**Macaca mulatta DYNLL2 – Dynein light chain**

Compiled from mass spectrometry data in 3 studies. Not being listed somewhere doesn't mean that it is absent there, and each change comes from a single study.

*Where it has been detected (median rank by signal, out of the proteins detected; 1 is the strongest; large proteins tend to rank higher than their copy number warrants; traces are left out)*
frontal pole — #270 of 6000 (1 study)
skin of back — #280 of 5300 (1 study)
superior temporal gyrus — #310 of 6000 (1 study)
hippocampus — #310 of 5800 (1 study)
dorsolateral prefrontal cortex — #140 of 1100 (1 study)
pituitary gland — #400 of 7200 (1 study)
uterus — #450 of 4800 (1 study)
lung — #530 of 6200 (1 study)
cecum — #580 of 6500 (1 study)
entorhinal cortex — #260 of 1300 (1 study)
heart — #440 of 3300 (1 study)
primary visual cortex — #280 of 1200 (1 study)
spleen — #720 of 6400 (1 study)
thyroid gland — #660 of 5000 (1 study)
pancreas — #960 of 5300 (1 study)
femoral vein — #780 of 3300 (1 study)
seminal plasma — #640 of 1600 (1 study)
liver — #1100 of 4900 (1 study)
carotid artery — #1700 of 4500 (1 study)